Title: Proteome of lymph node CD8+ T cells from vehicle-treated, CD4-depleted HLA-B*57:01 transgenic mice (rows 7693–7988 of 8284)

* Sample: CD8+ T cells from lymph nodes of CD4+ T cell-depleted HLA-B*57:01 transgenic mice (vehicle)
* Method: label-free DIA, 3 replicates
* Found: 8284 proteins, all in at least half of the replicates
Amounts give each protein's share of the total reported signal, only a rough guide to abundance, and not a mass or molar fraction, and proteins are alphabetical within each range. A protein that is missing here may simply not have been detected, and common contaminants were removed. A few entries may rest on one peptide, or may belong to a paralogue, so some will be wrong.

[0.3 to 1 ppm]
Bile salt export pump (Abcb11) [Q9QY30]; ATP-binding cassette sub-family C member 10 (Abcc10) [Q8R4P9]; Protein ABHD14A (Abhd14a) [Q922Q6]; Alpha/beta hydrolase domain-containing protein 17C (Abhd17c) [Q8VCV1]; 1-acylglycerol-3-phosphate O-acyltransferase ABHD5 (Abhd5) [Q9DBL9]; Ankyrin repeat and BTB/POZ domain-containing protein 1 (Abtb1) [Q99LJ2]; Actin-like protein 6B (Actl6b) [Q99MR0]; Hydroxyacid-oxoacid transhydrogenase, mitochondrial (Adhfe1) [Q8R0N6]; Manganese-dependent ADP-ribose/CDP-alcohol diphosphatase (Adprm) [Q99KS6]; Ferroptosis suppressor protein 1 (Aifm2) [Q8BUE4]; Mitochondrial 10-formyltetrahydrofolate dehydrogenase (Aldh1l2) [Q8K009]; S-adenosylmethionine decarboxylase proenzyme 2 (Amd2/Amd1) [D3Z6H8]; Ankyrin-3 (Ank3) [G5E8K5]; Ankyrin repeat domain-containing protein 13C (Ankrd13c) [Q3UX43]; Ankyrin repeat domain-containing protein 16 (Ankrd16) [A2AS55]; Anoctamin-8 (Ano8) [Q6PB70]; AP-1 complex subunit sigma-3 (Ap1s3) [Q7TN05]; C->U-editing enzyme APOBEC-1 (Apobec1) [P51908]; Amyloid-beta precursor protein (App) [P12023]; Rho GTPase-activating protein 39 (Arhgap39) [P59281]; Protein ARK2N (Ark2n) [Q8BH50]; ADP-ribosylation factor-like protein 13B (Arl13b) [Q640N2]; ADP-ribosylation factor-like protein 5B (Arl5b) [Q9D4P0].
ADP-ribosylation factor-like protein 5C (Arl5c) [Q6P068]; Armadillo repeat-containing X-linked protein 3 (Armcx3) [Q8BHS6]; Arylsulfatase K (Arsk) [Q9D2L1]; Single-strand DNA endonuclease ASTE1 (Aste1) [Q8BIR2]; Cyclic AMP-dependent transcription factor ATF-5 (Atf5) [O70191]; ATM interactor (Atmin) [Q6P9S1]; Polyamine-transporting ATPase 13A2 (Atp13a2) [Q9CTG6]; Aurora kinase A (Aurka) [P97477]; UDP-GlcNAc:betaGal beta-1,3-N-acetylglucosaminyltransferase 8 (B3gnt8) [Q8R3I9]; Queuosine-tRNA galactosyltransferase (B3gntl1) [Q3U129]; Beta-1,4-galactosyltransferase 5 (B4galt5) [Q9JMK0]; BCL-6 corepressor-like protein 1 (Bcorl1) [A2AQH4]; BEN domain-containing protein 4 (Bend4) [P86174]; Class E basic helix-loop-helix protein 40 (Bhlhe40) [O35185]; BICD family-like cargo adapter 1 (Bicdl1) [A0JNT9]; Bridging integrator 3 (Bin3) [Q9JI08]; Transcription factor IIIB 50 kDa subunit (Brf2) [Q3UAW9]; B box and SPRY domain-containing protein (Bspry) [Q80YW5]; BTB/POZ domain-containing protein 10 (Btbd10) [Q80X66]; Calpain-8 (Capn8) [Q91VA3]; Zinc finger protein castor homolog 1 (Casz1) [Q9CWL2]; Caveolae-associated protein 2 (Cavin2) [Q63918]; Chromobox protein homolog 7 (Cbx7) [Q8VDS3].
Coiled-coil alpha-helical rod protein 1 (Cchcr1) [Q8K2I2]; Scavenger receptor cysteine-rich type 1 protein M130 (Cd163) [Q2VLH6]; Cdc42 effector protein 3 (Cdc42ep3) [Q9CQC5]; CCAAT/enhancer-binding protein beta (Cebpb) [P28033]; Centrosomal protein of 290 kDa (Cep290) [Q6A078]; Ceramide kinase (Cerk) [Q8K4Q7]; Ceramide synthase 6 (Cers6) [Q8C172]; Complement factor H (Cfh) [P06909]; Rab proteins geranylgeranyltransferase component A 2 (Chml) [Q9QZD5]; Chondroitin sulfate synthase 2 (Chpf) [Q6IQX7]; Carbohydrate sulfotransferase 15 (Chst15) [Q91XQ5]; Carbohydrate sulfotransferase 2 (Chst2) [Q80WV3]; Calcium-activated chloride channel regulator 3A-1 (Clca3a1) [Q9QX15]; H(+)/Cl(-) exchange transporter 5 (Clcn5) [Q9WVD4]; Claudin-5 (Cldn5) [O54942]; Dual specificity protein kinase CLK4 (Clk4) [O35493]; Circadian locomoter output cycles protein kaput (Clock) [O08785]; Chemerin-like receptor 1 (Cmklr1) [P97468]; Collagen alpha-2(VI) chain (Col6a2) [Q02788]; Capping protein-inhibiting regulator of actin dynamics (Cracd) [Q5PR69]; Cysteine-rich motor neuron 1 protein (Crim1) [Q9JLL0]; Cryptochrome-2 (Cry2) [Q9R194]; Cysteine sulfinic acid decarboxylase (Csad) [Q9DBE0].
Casein kinase I isoform gamma-1 (Csnk1g1) [Q8BTH8]; CTTNBP2 N-terminal-like protein (Cttnbp2nl) [Q99LJ0]; Cullin-9 (Cul9) [Q80TT8]; C-X-C chemokine receptor type 3 (Cxcr3) [O88410]; C-X-C chemokine receptor type 5 (Cxcr5) [Q04683]; DNA damage-induced apoptosis suppressor protein (Ddias) [Q6NZG4]; Cyclin-D-binding Myb-like transcription factor 1 (Dmtf1) [Q8CE22]; DnaJ homolog subfamily C member 30, mitochondrial (Dnajc30) [P59041]; DNA (cytosine-5)-methyltransferase 3B (Dnmt3b) [O88509]; Dermatan-sulfate epimerase (Dse) [Q8BLI4]; Eosinophil cationic protein 1 (Ear1) [P97426]; Erythroid differentiation-related factor 1 (Edrf1) [Q6GQV7]; EEIG family member 2 (Eeig2) [Q8BQS4]; Ectonucleoside triphosphate diphosphohydrolase 7 (Entpd7) [Q3TCT4]; N-acetyltransferase ESCO2 (Esco2) [Q8CIB9]; Protein EVI2A (Evi2a) [P20934]; Protein FAM133B (Fam133b) [Q9CVI2]; Protein FAM204A (Fam204a) [Q8C6C7]; Protein FAM221A (Fam221a) [Q8C790]; Protein FAM53C (Fam53c) [Q8BXQ8]; Fanconi anemia group B protein homolog (Fancb) [Q5XJY6]; Fanconi anemia group F protein (Fancf) [E9Q5Z5]; Fanconi anemia group G protein homolog (Fancg) [Q9EQR6].
FERM, ARHGEF and pleckstrin domain-containing protein 1 (Farp1) [F8VPU2]; Immunoglobulin mu Fc receptor (Fcmr) [A1KXC4]; Adrenodoxin, mitochondrial (Fdx1) [P46656]; Fidgetin-like protein 1 (Fignl1) [Q8BPY9]; Receptor-type tyrosine-protein kinase FLT3 (Flt3) [Q00342]; Choline/ethanolamine transporter FLVCR1 (Flvcr1) [B2RXV4]; Formin-like protein 2 (Fmnl2) [A2APV2]; Fos-related antigen 2 (Fosl2) [P47930]; Tyrosine-protein kinase FRK (Frk) [Q922K9]; Growth arrest-specific protein 7 (Gas7) [Q60780]; Guanylate-binding protein 1 (Gbp1) [Q01514]; N-acetyllactosaminide alpha-1,3-galactosyltransferase (Ggta1) [P23336]; Glycosyltransferase 8 domain-containing protein 1 (Glt8d1) [Q6NSU3]; G patch domain-containing protein 2-like (Gpatch2l) [Q6PE65]; G patch domain-containing protein 3 (Gpatch3) [Q8BIY1]; Phosphatidylinositol-glycan-specific phospholipase D (Gpld1) [O70362]; G-protein coupled receptor-associated sorting protein 1 (Gprasp1) [Q5U4C1]; G protein-coupled receptor associated sorting protein 3 (Gprasp3) [Q6PB60]; Glutathione peroxidase 3 (Gpx3) [P46412]; G protein-coupled receptor kinase 5 (Grk5) [Q8VEB1]; Glutathione S-transferase theta-1 (Gstt1) [Q64471]; Intracellular hyaluronan-binding protein 4 (Habp4) [Q9JKS5]; Heme-binding protein 1 (Hebp1) [Q9R257].
3-hydroxy-3-methylglutaryl-coenzyme A reductase (Hmgcr) [Q01237]; Heme oxygenase 1 (Hmox1) [P14901]; Hyccin 2 (Hycc2) [Q8C729]; ICOS ligand (Icoslg) [Q9JHJ8]; Immunoglobulin kappa variable 5-48 (Igkv5-48) [P01642]; Inhibitor of growth protein 2 (Ing2) [Q9ESK4]; Integrin alpha-5 (Itga5) [P11688]; Protein Jumonji (Jarid2) [Q62315]; KICSTOR subunit 2 (Kics2) [Q6P1I3]; Kinesin-like protein KIF7 (Kif7) [B7ZNG0]; Centrosomal protein kizuna (Kiz) [Q3UXL4]; Kelch-like protein 18 (Klhl18) [E9Q4F2]; Kelch-like protein 2 (Klhl2) [Q8JZP3]; Kelch-like protein 26 (Klhl26) [Q8BGY4]; Lysine-rich coiled-coil protein 1 (Krcc1) [Q99JT5]; Dolichyl-diphosphooligosaccharide--protein glycosyltransferase subunit KCP2 (Krtcap2) [Q5RL79]; Lebercilin (Lca5) [Q80ST9]; Protein Lines homolog 1 (Lins1) [Q3U1D0]; G-protein coupled receptor-associated protein LMBRD2 (Lmbrd2) [Q8C561]; Lysophosphatidylcholine acyltransferase 2 (Lpcat2) [Q8BYI6]; Low-density lipoprotein receptor-related protein 6 (Lrp6) [O88572]; Leucine-rich repeat-containing protein 61 (Lrrc61) [Q8R2R5]; Volume-regulated anion channel subunit LRRC8B (Lrrc8b) [Q5DU41].
Lymphocyte antigen 96 (Ly96) [Q9JHF9]; Lymphatic vessel endothelial hyaluronic acid receptor 1 (Lyve1) [Q8BHC0]; E3 ubiquitin-protein ligase MARCHF6 (Marchf6) [Q6ZQ89]; Membrane-bound glycerophospholipid O-acyltransferase 1 (Mboat1) [Q8BH98]; Mucolipin-3 (Mcoln3) [Q8R4F0]; MAPK regulated corepressor interacting protein 2 (Mcrip2) [Q9CQB2]; Homeobox protein Meis3 (Meis3) [P97368]; N(6)-adenine-specific methyltransferase METTL4 (Mettl4) [Q3U034]; tRNA N(3)-cytidine methyltransferase METTL8, mitochondrial (Mettl8) [A2AUU0]; RNA-binding protein MEX3D (Mex3d) [Q3UE17]; Mitochondrial dynamics protein MID49 (Mief2) [Q5NCS9]; Max-like protein X (Mlx) [O08609]; Cyanocobalamin reductase / alkylcobalamin dealkylase (Mmachc) [Q9CZD0]; Neprilysin (Mme) [Q61391]; MOB kinase activator 3B (Mob3b) [Q8VE04]; Mitochondrial inner membrane protein Mpv17 (Mpv17) [P19258]; Large ribosomal subunit protein bL35m (Mrpl35) [Q9CQL6]; Membrane-spanning 4-domains subfamily A member 6B (Ms4a6b) [Q99N09]; Macrophage scavenger receptor types I and II (Msr1) [P30204]; Mitochondrial fission regulator 1 (Mtfr1) [Q99MB2]; Mitochondrial nucleoid-associated protein 1 (Mtnap1) [Q6PIX9]; N-alpha-acetyltransferase 60 (Naa60) [Q9DBU2]; Next to BRCA1 gene 1 protein (Nbr1) [P97432].
NADH dehydrogenase [ubiquinone] 1 alpha subcomplex subunit 11 (Ndufa11) [Q9D8B4]; NADH dehydrogenase [ubiquinone] 1 alpha subcomplex assembly factor 8 (Ndufaf8) [A2AMZ4]; NADH dehydrogenase [ubiquinone] flavoprotein 3, mitochondrial (Ndufv3) [Q8BK30]; Endonuclease 8-like 2 (Neil2) [Q6R2P8]; Merlin (Nf2) [P46662]; Nuclear receptor-interacting protein 1 (Nrip1) [Q8CBD1]; Transforming growth factor beta activator LRRC33 (Nrros) [Q8BMT4]; E3 SUMO-protein ligase NSE2 (Nsmce2) [Q91VT1]; tRNA (cytosine(34)-C(5))-methyltransferase, mitochondrial (Nsun3) [Q8CCT7]; Oxidized purine nucleoside triphosphate hydrolase (Nudt1) [P53368]; Ig kappa chain V-V region HP R16.7 (P01644); Ig heavy chain V region MOPC 47A (P01786); Ig heavy chain V regions TEPC 15/S107/HPCM1/HPCM2/HPCM3 (P01787); Ig heavy chain V region 441 (P01806); Platelet-activating factor acetylhydrolase 2, cytoplasmic (Pafah2) [Q8VDG7]; Progestin and adipoQ receptor family member 4 (Paqr4) [Q9JJE4]; Membrane progestin receptor beta (Paqr8) [Q80ZE5]; Protein mono-ADP-ribosyltransferase PARP11 (Parp11) [Q8CFF0]; Phosphatidylethanolamine-binding protein 2 (Pbp2) [Q8VIN1]; Pecanex-like protein 3 (Pcnx3) [Q8VI59]; All trans-polyprenyl-diphosphate synthase PDSS2 (Pdss2) [Q33DR3]; GPI alpha-1,4-mannosyltransferase I, catalytic subunit (Pigm) [Q8C2R7]; GPI alpha-1,6-mannosyltransferase 2 (Pigv) [Q7TPN3].
Paired immunoglobulin-like receptor B (Pirb) [P97484]; E3 ubiquitin-protein ligase Praja-2 (Pja2) [Q80U04]; Serine/threonine-protein kinase PLK4 (Plk4) [Q64702]; Plexin-C1 (Plxnc1) [Q9QZC2]; Patatin-like phospholipase domain-containing protein 2 (Pnpla2) [Q8BJ56]; DNA polymerase epsilon subunit 3 (Pole3) [Q9JKP7]; Protein O-linked-mannose beta-1,4-N-acetylglucosaminyltransferase 2 (Pomgnt2) [Q8BW41]; Protein O-mannose kinase (Pomk) [Q3TUA9]; Protein phosphatase 1 regulatory inhibitor subunit 16B (Ppp1r16b) [Q8VHQ3]; PRA1 family protein 2 (Praf2) [Q9JIG8]; PR domain zinc finger protein 1 (Prdm1) [Q60636]; Prolargin (Prelp) [Q9JK53]; Neurotrypsin (Prss12) [O08762]; Presenilin-1 (Psen1) [P49769]; UPF0561 protein C2orf68 homolog (Q149G0); R3H domain-containing protein 2 (R3hdm2) [Q80TM6]; Rab11 family-interacting protein 5 (Rab11fip5) [Q8R361]; Calcipressin-1 (Rcan1) [Q9JHG6]; E3 ubiquitin-protein ligase RNF125 (Rnf125) [Q9D9R0]; E3 ubiquitin-protein ligase RNF216 (Rnf216) [P58283]; E3 ubiquitin-protein ligase RNF4 (Rnf4) [Q9QZS2]; E3 ubiquitin-protein ligase NRDP1 (Rnf41) [Q8BH75]; E3 ubiquitin-protein ligase RNFT1 (Rnft1) [Q9DCN7].
RUN domain-containing protein 1 (Rundc1) [Q0VDN7]; NAD(+) hydrolase SARM1 (Sarm1) [Q6PDS3]; Sodium channel and clathrin linker 1 (Sclt1) [G5E861]; Polycomb protein SCMH1 (Scmh1) [Q8K214]; Ethanolaminephosphotransferase 1 (Selenoi) [Q80TA1]; Septin-8 (Septin8) [Q8CHH9]; Serine protease inhibitor A3F (Serpina3f) [Q80X76]; Serine protease inhibitor A3G (Serpina3g/Serpina3n) [Q5I2A0]; SH3 domain-binding protein 5-like (Sh3bp5l) [Q99LH9]; E3 ubiquitin-protein ligase SIAH2 (Siah2) [Q06986]; Sialic acid-binding Ig-like lectin 10 (Siglec10) [Q80ZE3]; NAD-dependent protein deacetylase sirtuin-3 (Sirt3) [Q8R104]; SKI/DACH domain-containing protein 1 (Skida1) [Q80YR3]; Reduced folate transporter (Slc19a1) [P41438]; Solute carrier family 25 member 33 (Slc25a33) [Q3TZX3]; Solute carrier family 25 member 36 (Slc25a36) [Q922G0]; Mitochondrial glycine transporter (Slc25a38) [Q91XD8]; Solute carrier family 26 member 6 (Slc26a6) [Q8CIW6]; Solute carrier family 2, facilitated glucose transporter member 6 (Slc2a6) [Q3UDF0]; Sodium-dependent phosphate transport protein 2A (Slc34a1) [Q60825]; CMP-sialic acid transporter (Slc35a1) [Q61420]; Mitochondrial sodium/calcium exchanger protein (Slc8b1) [Q925Q3]; Small integral membrane protein 29 (Smim29) [Q8R043].
Sphingomyelin phosphodiesterase (Smpd1) [Q04519]; N-lysine methyltransferase SMYD2 (Smyd2) [Q8R5A0]; Sterol O-acyltransferase 2 (Soat2) [O88908]; Sperm-associated antigen 5 (Spag5) [Q7TME2]; Spermatogenesis-associated serine-rich protein 2 (Spats2) [Q8K1N4]; Kinetochore protein Spc25 (Spc25) [Q3UA16]; Protein Spindly (Spdl1) [Q923A2]; DNA repair-scaffolding protein (Spidr) [Q8BGX7]; Spectrin beta chain, erythrocytic (Sptb) [P15508]; Suppressor of tumorigenicity 14 protein homolog (St14) [P56677]; Stabilin-1 (Stab1) [Q8R4Y4]; SUN domain-containing ossification factor (Suco) [Q8C341]; Sushi domain-containing protein 6 (Susd6) [Q8BGE4]; Histone-lysine N-methyltransferase SUV39H2 (Suv39h2) [Q9EQQ0]; Synaptotagmin-11 (Syt11) [Q9R0N3]; TGF-beta-activated kinase 1 and MAP3K7-binding protein 3 (Tab3) [Q571K4]; Taste receptor type 2 member 129 (Tas2r129) [Q7M709]; TRPM8 channel-associated factor 2 (Tcaf2) [Q921K8]; Transforming growth factor-beta-induced protein ig-h3 (Tgfbi) [P82198]; TGF-beta receptor type-1 (Tgfbr1) [Q64729]; Transforming growth factor beta receptor type 3 (Tgfbr3) [O88393]; T-cell immunoreceptor with Ig and ITIM domains (Tigit) [P86176]; TIMELESS-interacting protein (Tipin) [Q91WA1].
Tight junction protein ZO-3 (Tjp3) [Q9QXY1]; Transmembrane protein 120B (Tmem120b) [Q3TA38]; Transmembrane protein 141 (Tmem141) [A2AJB2]; Insulin-like growth factor-binding protein 3 receptor (Tmem219) [Q9D123]; Transmembrane protein 223 (Tmem223) [Q9CQE2]; Protein O-mannosyl-transferase TMTC3 (Tmtc3) [Q8BRH0]; BTB/POZ domain-containing adapter for CUL3-mediated RhoA degradation protein 2 (Tnfaip1) [O70479]; Tumor necrosis factor receptor superfamily member 22 (Tnfrsf22) [Q9ER62]; Tumor necrosis factor receptor superfamily member 8 (Tnfrsf8) [Q60846]; Tumor necrosis factor ligand superfamily member 11 (Tnfsf11) [O35235]; Trophoblast glycoprotein-like (Tpbgl) [Q8C013]; Two pore channel protein 2 (Tpcn2) [Q8BWC0]; E3 ubiquitin-protein ligase TRIM39 (Trim39) [Q9ESN2]; E3 ubiquitin-protein ligase TRIM47 (Trim47) [Q8C0E3]; E3 ubiquitin-protein ligase TRIM62 (Trim62) [Q80V85]; Zinc finger transcription factor Trps1 (Trps1) [Q925H1]; Teashirt homolog 1 (Tshz1) [Q5DTH5]; Testis-specific Y-encoded-like protein 4 (Tspyl4) [Q8VD63]; Thioredoxin domain-containing protein 11 (Txndc11) [Q8K2W3]; Ubiquitin-conjugating enzyme E2 Q2 (Ube2q2) [Q8K2Z8]; RING finger protein 37 (Ubox5) [Q925F4]; UBX domain-containing protein 2A (Ubxn2a) [Q99KJ0]; Ubiquinol-cytochrome c reductase complex assembly factor 6 (Uqcc6) [Q8BTC1].
Ubl carboxyl-terminal hydrolase 18 (Usp18) [Q9WTV6]; Ubiquitin carboxyl-terminal hydrolase 45 (Usp45) [Q8K387]; Ubiquitin carboxyl-terminal hydrolase 54 (Usp54) [Q8BL06]; Histone demethylase UTY (Uty) [P79457]; Guanine nucleotide exchange factor VAV2 (Vav2) [Q60992]; Vitronectin (Vtn) [P29788]; WD repeat-containing protein 19 (Wdr19) [Q3UGF1]; Wee1-like protein kinase (Wee1) [P47810]; WASP homolog-associated protein with actin, membranes and microtubules (Whamm) [Q571B6]; Solute carrier family 53 member 1 (Xpr1) [Q9Z0U0]; AN1-type zinc finger protein 5 (Zfand5) [O88878]; Zinc finger homeobox protein 2 (Zfhx2) [Q2MHN3]; Zinc finger protein 142 (Znf142) [G5E869]; Zinc finger protein 467 (Znf467) [Q8JZL0]; Zinc finger protein 516 (Znf516) [Q7TSH3]; Zinc finger protein 691 (Znf691) [Q3TDE8]; DNA annealing helicase and endonuclease ZRANB3 (Zranb3) [Q6NZP1]; Zinc finger SWIM domain-containing protein 3 (Zswim3) [Q8CFL8]; Zinc finger-containing ubiquitin peptidase 1 (Zup1) [Q3T9Z9]; Zinc finger protein ZXDC (Zxdc) [Q8C8V1].